# asparagine--tRNA ligase (Os01g0372700) in Oryza sativa [Q93WM3]

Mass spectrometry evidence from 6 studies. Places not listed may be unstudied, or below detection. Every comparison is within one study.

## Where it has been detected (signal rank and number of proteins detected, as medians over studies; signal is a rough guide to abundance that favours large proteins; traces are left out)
- leaf | #330 of 7500 (3 studies, 260 to 340)
- seed | #400 of 6000 (1 study)
- shoot | #350 of 4300 (1 study)
- shoot (Oryza sativa with Rhizoctonia solani) | #370 of 4300 (1 study)
- seedling | #410 of 4200 (1 study)
- cultured cells | #840 of 1900 (1 study)

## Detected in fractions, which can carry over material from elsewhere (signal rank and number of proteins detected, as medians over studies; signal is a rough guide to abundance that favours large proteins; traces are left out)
- shoot, extracellular vesicles | #770 of 3900 (1 study)